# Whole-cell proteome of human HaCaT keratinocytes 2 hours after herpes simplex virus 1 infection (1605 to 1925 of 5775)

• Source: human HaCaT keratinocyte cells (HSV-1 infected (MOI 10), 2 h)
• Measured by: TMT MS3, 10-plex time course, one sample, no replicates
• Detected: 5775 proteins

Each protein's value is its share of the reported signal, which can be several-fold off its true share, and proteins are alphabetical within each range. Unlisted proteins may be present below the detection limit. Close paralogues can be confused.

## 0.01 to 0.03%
{"Symbol": "AAMP", "Accession": "Q13685"}
{"Symbol": "ACOT9", "Accession": "Q9Y305"}
{"Symbol": "ACSL4", "Accession": "O60488"}
{"Symbol": "ACTR10", "Accession": "Q9NZ32"}
{"Symbol": "ADAM10", "Accession": "O14672"}
{"Symbol": "AFDN", "Accession": "P55196"}
{"Symbol": "AKR1A1", "Accession": "P14550"}
{"Symbol": "AKR7A2", "Accession": "O43488"}
{"Symbol": "ALPP", "Accession": "P05187"}
{"Symbol": "ANAPC7", "Accession": "Q9UJX3"}
{"Symbol": "AP1M1", "Accession": "Q9BXS5"}
{"Symbol": "AP1M2", "Accession": "Q9Y6Q5"}
{"Symbol": "APEH", "Accession": "P13798"}
{"Symbol": "AQR", "Accession": "O60306"}
{"Symbol": "ARAP1", "Accession": "Q96P48"}
{"Symbol": "ARFGAP2", "Accession": "Q8N6H7"}
{"Symbol": "ARFIP1", "Accession": "P53367"}
{"Symbol": "ARHGAP1", "Accession": "Q07960"}
{"Symbol": "ASPH", "Accession": "Q12797"}
{"Symbol": "ATG3", "Accession": "Q9NT62"}
{"Symbol": "ATP5PF", "Accession": "P18859"}
{"Symbol": "ATXN10", "Accession": "Q9UBB4"}
{"Symbol": "ATXN2", "Accession": "Q99700"}
{"Symbol": "BCAM", "Accession": "P50895"}
{"Symbol": "BCL2L2", "Accession": "Q92843"}
{"Symbol": "BMS1", "Accession": "Q14692"}
{"Symbol": "BRIX1", "Accession": "Q8TDN6"}
{"Symbol": "BSG", "Accession": "P35613"}
{"Symbol": "BTF3", "Accession": "P20290"}
{"Symbol": "BUB1B", "Accession": "O60566"}
{"Symbol": "CAMSAP2", "Accession": "Q08AD1"}
{"Symbol": "CARS2", "Accession": "Q9HA77"}
{"Symbol": "CCDC12", "Accession": "Q8WUD4"}
{"Symbol": "CCDC47", "Accession": "Q96A33"}
{"Symbol": "CCDC50", "Accession": "Q8IVM0"}
{"Symbol": "CDC40", "Accession": "O60508"}
{"Symbol": "CDK12", "Accession": "Q9NYV4"}
{"Symbol": "CDK2", "Accession": "P24941"}
{"Symbol": "CEP170", "Accession": "Q5SW79"}
{"Symbol": "CGAS", "Accession": "Q8N884"}
{"Symbol": "CHD1", "Accession": "O14646"}
{"Symbol": "CHMP2B", "Accession": "Q9UQN3"}
{"Symbol": "CLIP2", "Accession": "Q9UDT6"}
{"Symbol": "CMTR1", "Accession": "Q8N1G2"}
{"Symbol": "CNP", "Accession": "P09543"}
{"Symbol": "COASY", "Accession": "Q13057"}
{"Symbol": "COBLL1", "Accession": "Q53SF7"}
{"Symbol": "COPS5", "Accession": "Q92905"}
{"Symbol": "COX7A2L", "Accession": "O14548"}
{"Symbol": "CPSF1", "Accession": "Q10570"}
{"Symbol": "CSNK2B", "Accession": "P67870"}
{"Symbol": "CSTF1", "Accession": "Q05048"}
{"Symbol": "CTDP1", "Accession": "Q9Y5B0"}
{"Symbol": "CTTNBP2NL", "Accession": "Q9P2B4"}
{"Symbol": "CUX1", "Accession": "P39880"}
{"Symbol": "CWF19L1", "Accession": "Q69YN2"}
{"Symbol": "CYP51A1", "Accession": "Q16850"}
{"Symbol": "DARS2", "Accession": "Q6PI48"}
{"Symbol": "DBT", "Accession": "P11182"}
{"Symbol": "DCTN3", "Accession": "O75935"}
{"Symbol": "DDAH1", "Accession": "O94760"}
{"Symbol": "DDX31", "Accession": "Q9H8H2"}
{"Symbol": "DDX39A", "Accession": "O00148"}
{"Symbol": "DDX47", "Accession": "Q9H0S4"}
{"Symbol": "DDX54", "Accession": "Q8TDD1"}
{"Symbol": "DDX56", "Accession": "Q9NY93"}
{"Symbol": "DHCR24", "Accession": "Q15392"}
{"Symbol": "DHX36", "Accession": "Q9H2U1"}
{"Symbol": "DLG5", "Accession": "Q8TDM6"}
{"Symbol": "DNAJB12", "Accession": "Q9NXW2"}
{"Symbol": "DPCD", "Accession": "Q9BVM2"}
{"Symbol": "DTX3L", "Accession": "Q8TDB6"}
{"Symbol": "EDRF1", "Accession": "Q3B7T1"}
{"Symbol": "EIF1B", "Accession": "O60739"}
{"Symbol": "EIF2AK4", "Accession": "Q9P2K8"}
{"Symbol": "EIF6", "Accession": "P56537"}
{"Symbol": "ELOC", "Accession": "Q15369"}
{"Symbol": "EMG1", "Accession": "Q92979"}
{"Symbol": "EPB41L2", "Accession": "O43491"}
{"Symbol": "ERLIN2", "Accession": "O94905"}
{"Symbol": "ESYT1", "Accession": "Q9BSJ8"}
{"Symbol": "EXOC6B", "Accession": "Q9Y2D4"}
{"Symbol": "FAM114A2", "Accession": "Q9NRY5"}
{"Symbol": "FASTKD5", "Accession": "Q7L8L6"}
{"Symbol": "FAT1", "Accession": "Q14517"}
{"Symbol": "FAT2", "Accession": "Q9NYQ8"}
{"Symbol": "FAU", "Accession": "P62861"}
{"Symbol": "FDXR", "Accession": "P22570"}
{"Symbol": "FERMT2", "Accession": "Q96AC1"}
{"Symbol": "FNBP1", "Accession": "Q96RU3"}
{"Symbol": "FUS", "Accession": "P35637"}
{"Symbol": "FXR1", "Accession": "P51114"}
{"Symbol": "FXR2", "Accession": "P51116"}
{"Symbol": "GALNT7", "Accession": "Q86SF2"}
{"Symbol": "GBF1", "Accession": "Q92538"}
{"Symbol": "GCLM", "Accession": "P48507"}
{"Symbol": "GFUS", "Accession": "Q13630"}
{"Symbol": "GIPC1", "Accession": "O14908"}
{"Symbol": "GMPR2", "Accession": "Q9P2T1"}
{"Symbol": "GNL2", "Accession": "Q13823"}
{"Symbol": "GOLGA2", "Accession": "Q08379"}
{"Symbol": "GOLGA5", "Accession": "Q8TBA6"}
{"Symbol": "GPATCH8", "Accession": "Q9UKJ3"}
{"Symbol": "GRIPAP1", "Accession": "Q4V328"}
{"Symbol": "GRSF1", "Accession": "Q12849"}
{"Symbol": "GTF2B", "Accession": "Q00403"}
{"Symbol": "GTPBP10", "Accession": "A4D1E9"}
{"Symbol": "H1-2", "Accession": "P16403"}
{"Symbol": "HBS1L", "Accession": "Q9Y450"}
{"Symbol": "HEXB", "Accession": "P07686"}
{"Symbol": "HMGCL", "Accession": "P35914"}
{"Symbol": "IFIT2", "Accession": "P09913"}
{"Symbol": "IGF2BP2", "Accession": "Q9Y6M1"}
{"Symbol": "IGF2R", "Accession": "P11717"}
{"Symbol": "IL1RN", "Accession": "P18510"}
{"Symbol": "IMPA1", "Accession": "P29218"}
{"Symbol": "INTS13", "Accession": "Q9NVM9"}
{"Symbol": "ITGAV", "Accession": "P06756"}
{"Symbol": "IWS1", "Accession": "Q96ST2"}
{"Symbol": "JPT2", "Accession": "Q9H910"}
{"Symbol": "KIF3A", "Accession": "Q9Y496"}
{"Symbol": "KIFBP", "Accession": "Q96EK5"}
{"Symbol": "KLC4", "Accession": "Q9NSK0"}
{"Symbol": "KNSTRN", "Accession": "Q9Y448"}
{"Symbol": "KPNA6", "Accession": "O60684"}
{"Symbol": "LACTB", "Accession": "P83111"}
{"Symbol": "LAMC1", "Accession": "P11047"}
{"Symbol": "LARP4", "Accession": "Q71RC2"}
{"Symbol": "LRBA", "Accession": "P50851"}
{"Symbol": "LRPAP1", "Accession": "P30533"}
{"Symbol": "LSM6", "Accession": "P62312"}
{"Symbol": "MAGED2", "Accession": "Q9UNF1"}
{"Symbol": "MAGOHB", "Accession": "Q96A72"}
{"Symbol": "MANF", "Accession": "P55145"}
{"Symbol": "MAP2K2", "Accession": "P36507"}
{"Symbol": "MAP7D1", "Accession": "Q3KQU3"}
{"Symbol": "MAPRE3", "Accession": "Q9UPY8"}
{"Symbol": "MBNL1", "Accession": "Q9NR56"}
{"Symbol": "ME1", "Accession": "P48163"}
{"Symbol": "MFAP1", "Accession": "P55081"}
{"Symbol": "MICALL1", "Accession": "Q8N3F8"}
{"Symbol": "MICU1", "Accession": "Q9BPX6"}
{"Symbol": "MIF", "Accession": "P14174"}
{"Symbol": "MRPL32", "Accession": "Q9BYC8"}
{"Symbol": "MRPS28", "Accession": "Q9Y2Q9"}
{"Symbol": "MRPS9", "Accession": "P82933"}
{"Symbol": "MSH3", "Accession": "P20585"}
{"Symbol": "MTAP", "Accession": "Q13126"}
{"Symbol": "MTPN", "Accession": "P58546"}
{"Symbol": "N4BP1", "Accession": "O75113"}
{"Symbol": "NAA35", "Accession": "Q5VZE5"}
{"Symbol": "NBN", "Accession": "O60934"}
{"Symbol": "NCAPH", "Accession": "Q15003"}
{"Symbol": "NDUFS1", "Accession": "P28331"}
{"Symbol": "NDUFV1", "Accession": "P49821"}
{"Symbol": "NEBL", "Accession": "O76041"}
{"Symbol": "NEK9", "Accession": "Q8TD19"}
{"Symbol": "NELFE", "Accession": "P18615"}
{"Symbol": "NENF", "Accession": "Q9UMX5"}
{"Symbol": "NFKB1", "Accession": "P19838"}
{"Symbol": "NMT1", "Accession": "P30419"}
{"Symbol": "NOL10", "Accession": "Q9BSC4"}
{"Symbol": "NOP53", "Accession": "Q9NZM5"}
{"Symbol": "NRDC", "Accession": "O43847"}
{"Symbol": "NSDHL", "Accession": "Q15738"}
{"Symbol": "NUCKS1", "Accession": "Q9H1E3"}
{"Symbol": "NUP62", "Accession": "P37198"}
{"Symbol": "NUSAP1", "Accession": "Q9BXS6"}
{"Symbol": "OCIAD1", "Accession": "Q9NX40"}
{"Symbol": "OCIAD2", "Accession": "Q56VL3"}
{"Symbol": "OGFOD1", "Accession": "Q8N543"}
{"Symbol": "PACS1", "Accession": "Q6VY07"}
{"Symbol": "PAF1", "Accession": "Q8N7H5"}
{"Symbol": "PALS2", "Accession": "Q9NZW5"}
{"Symbol": "PARVA", "Accession": "Q9NVD7"}
{"Symbol": "PBDC1", "Accession": "Q9BVG4"}
{"Symbol": "PCBP1", "Accession": "Q15365"}
{"Symbol": "PCDH1", "Accession": "Q08174"}
{"Symbol": "PCF11", "Accession": "O94913"}
{"Symbol": "PCLAF", "Accession": "Q15004"}
{"Symbol": "PCYT1A", "Accession": "P49585"}
{"Symbol": "PFDN5", "Accession": "Q99471"}
{"Symbol": "PFKFB2", "Accession": "O60825"}
{"Symbol": "PHAX", "Accession": "Q9H814"}
{"Symbol": "PHF14", "Accession": "O94880"}
{"Symbol": "PHPT1", "Accession": "Q9NRX4"}
{"Symbol": "PIN4", "Accession": "Q9Y237"}
{"Symbol": "PIR", "Accession": "O00625"}
{"Symbol": "PITPNA", "Accession": "Q00169"}
{"Symbol": "PML", "Accession": "P29590"}
{"Symbol": "PMPCB", "Accession": "O75439"}
{"Symbol": "PNP", "Accession": "P00491"}
{"Symbol": "PODXL", "Accession": "O00592"}
{"Symbol": "POLDIP3", "Accession": "Q9BY77"}
{"Symbol": "POLR1E", "Accession": "Q9GZS1"}
{"Symbol": "POLR1G", "Accession": "O15446"}
{"Symbol": "PPFIBP1", "Accession": "Q86W92"}
{"Symbol": "PPIL1", "Accession": "Q9Y3C6"}
{"Symbol": "PPIL4", "Accession": "Q8WUA2"}
{"Symbol": "PPP1CC", "Accession": "P36873"}
{"Symbol": "PPP1R13L", "Accession": "Q8WUF5"}
{"Symbol": "PPP1R8", "Accession": "Q12972"}
{"Symbol": "PPP2R2B", "Accession": "Q00005"}
{"Symbol": "PPP3CA", "Accession": "Q08209"}
{"Symbol": "PPWD1", "Accession": "Q96BP3"}
{"Symbol": "PREPL", "Accession": "Q4J6C6"}
{"Symbol": "PRKACA", "Accession": "P17612"}
{"Symbol": "PRKAR1B", "Accession": "P31321"}
{"Symbol": "PRKAR2A", "Accession": "P13861"}
{"Symbol": "PRMT3", "Accession": "O60678"}
{"Symbol": "PRPS1", "Accession": "P60891"}
{"Symbol": "PRPS2", "Accession": "P11908"}
{"Symbol": "PRPSAP2", "Accession": "O60256"}
{"Symbol": "PRRC1", "Accession": "Q96M27"}
{"Symbol": "PSMD5", "Accession": "Q16401"}
{"Symbol": "PSMD8", "Accession": "P48556"}
{"Symbol": "PSMF1", "Accession": "Q92530"}
{"Symbol": "PTK2", "Accession": "Q05397"}
{"Symbol": "PTK7", "Accession": "Q13308"}
{"Symbol": "PURA", "Accession": "Q00577"}
{"Symbol": "PWP2", "Accession": "Q15269"}
{"Symbol": "RAC1", "Accession": "P63000"}
{"Symbol": "RAP1GDS1", "Accession": "P52306"}
{"Symbol": "RCN2", "Accession": "Q14257"}
{"Symbol": "REPS1", "Accession": "Q96D71"}
{"Symbol": "RETSAT", "Accession": "Q6NUM9"}
{"Symbol": "REXO4", "Accession": "Q9GZR2"}
{"Symbol": "RFC1", "Accession": "P35251"}
{"Symbol": "RMDN1", "Accession": "Q96DB5"}
{"Symbol": "RPL22", "Accession": "P35268"}
{"Symbol": "RPL27", "Accession": "P61353"}
{"Symbol": "RPRD2", "Accession": "Q5VT52"}
{"Symbol": "RPS28", "Accession": "P62857"}
{"Symbol": "RRP9", "Accession": "O43818"}
{"Symbol": "RRS1", "Accession": "Q15050"}
{"Symbol": "S100A14", "Accession": "Q9HCY8"}
{"Symbol": "SACM1L", "Accession": "Q9NTJ5"}
{"Symbol": "SBNO1", "Accession": "A3KN83"}
{"Symbol": "SCRN1", "Accession": "Q12765"}
{"Symbol": "SCYL1", "Accession": "Q96KG9"}
{"Symbol": "SDF2L1", "Accession": "Q9HCN8"}
{"Symbol": "SEC13", "Accession": "P55735"}
{"Symbol": "SEC23A", "Accession": "Q15436"}
{"Symbol": "SEPTIN8", "Accession": "Q92599"}
{"Symbol": "SFXN1", "Accession": "Q9H9B4"}
{"Symbol": "SHMT1", "Accession": "P34896"}
{"Symbol": "SIN3A", "Accession": "Q96ST3"}
{"Symbol": "SKIC2", "Accession": "Q15477"}
{"Symbol": "SLC1A5", "Accession": "Q15758"}
{"Symbol": "SLC25A22", "Accession": "Q9H936"}
{"Symbol": "SLC27A2", "Accession": "O14975"}
{"Symbol": "SLC7A5", "Accession": "Q01650"}
{"Symbol": "SLIRP", "Accession": "Q9GZT3"}
{"Symbol": "SLU7", "Accession": "O95391"}
{"Symbol": "SMARCE1", "Accession": "Q969G3"}
{"Symbol": "SNAP29", "Accession": "O95721"}
{"Symbol": "SNX3", "Accession": "O60493"}
{"Symbol": "SOD2", "Accession": "P04179"}
{"Symbol": "SOX15", "Accession": "O60248"}
{"Symbol": "SPAG5", "Accession": "Q96R06"}
{"Symbol": "SPAG7", "Accession": "O75391"}
{"Symbol": "SPTLC2", "Accession": "O15270"}
{"Symbol": "SQOR", "Accession": "Q9Y6N5"}
{"Symbol": "SRI", "Accession": "P30626"}
{"Symbol": "SRM", "Accession": "P19623"}
{"Symbol": "SRP19", "Accession": "P09132"}
{"Symbol": "SRPK1", "Accession": "Q96SB4"}
{"Symbol": "SRSF3", "Accession": "P84103"}
{"Symbol": "SRSF6", "Accession": "Q13247"}
{"Symbol": "ST14", "Accession": "Q9Y5Y6"}
{"Symbol": "STOML2", "Accession": "Q9UJZ1"}
{"Symbol": "STRN", "Accession": "O43815"}
{"Symbol": "STT3A", "Accession": "P46977"}
{"Symbol": "STXBP2", "Accession": "Q15833"}
{"Symbol": "STXBP3", "Accession": "O00186"}
{"Symbol": "SUMO3", "Accession": "P55854"}
{"Symbol": "TACC1", "Accession": "O75410"}
{"Symbol": "TACO1", "Accession": "Q9BSH4"}
{"Symbol": "TARDBP", "Accession": "Q13148"}
{"Symbol": "TAX1BP1", "Accession": "Q86VP1"}
{"Symbol": "TAX1BP3", "Accession": "O14907"}
{"Symbol": "TDRD3", "Accession": "Q9H7E2"}
{"Symbol": "TDRD7", "Accession": "Q8NHU6"}
{"Symbol": "THOC3", "Accession": "Q96J01"}
{"Symbol": "TIMM10", "Accession": "P62072"}
{"Symbol": "TMCO1", "Accession": "Q9UM00"}
{"Symbol": "TMEM214", "Accession": "Q6NUQ4"}
{"Symbol": "TMTC3", "Accession": "Q6ZXV5"}
{"Symbol": "TMX3", "Accession": "Q96JJ7"}
{"Symbol": "TOX4", "Accession": "O94842"}
{"Symbol": "TP53", "Accession": "P04637"}
{"Symbol": "TRIM16", "Accession": "O95361"}
{"Symbol": "TRIOBP", "Accession": "Q9H2D6"}
{"Symbol": "TRIP6", "Accession": "Q15654"}
{"Symbol": "TRIT1", "Accession": "Q9H3H1"}
{"Symbol": "TSN", "Accession": "Q15631"}
{"Symbol": "TWF1", "Accession": "Q12792"}
{"Symbol": "TXNDC12", "Accession": "O95881"}
{"Symbol": "UBA52", "Accession": "P62987"}
{"Symbol": "UBE2L3", "Accession": "P68036"}
{"Symbol": "UBFD1", "Accession": "O14562"}
{"Symbol": "UBL5", "Accession": "Q9BZL1"}
{"Symbol": "UBR7", "Accession": "Q8N806"}
{"Symbol": "UBXN4", "Accession": "Q92575"}
{"Symbol": "UCHL5", "Accession": "Q9Y5K5"}
{"Symbol": "UPF3B", "Accession": "Q9BZI7"}
{"Symbol": "USP24", "Accession": "Q9UPU5"}
{"Symbol": "USP47", "Accession": "Q96K76"}
{"Symbol": "VPS13A", "Accession": "Q96RL7"}
{"Symbol": "VPS13C", "Accession": "Q709C8"}
{"Symbol": "VPS50", "Accession": "Q96JG6"}
{"Symbol": "VSNL1", "Accession": "P62760"}
{"Symbol": "WDR12", "Accession": "Q9GZL7"}
{"Symbol": "WDR44", "Accession": "Q5JSH3"}
{"Symbol": "WDR5", "Accession": "P61964"}
{"Symbol": "WDR82", "Accession": "Q6UXN9"}
{"Symbol": "ZC3H15", "Accession": "Q8WU90"}
{"Symbol": "ZMYND8", "Accession": "Q9ULU4"}
{"Symbol": "ZNF207", "Accession": "O43670"}
{"Symbol": "ZNF326", "Accession": "Q5BKZ1"}
{"Symbol": "ZRANB2", "Accession": "O95218"}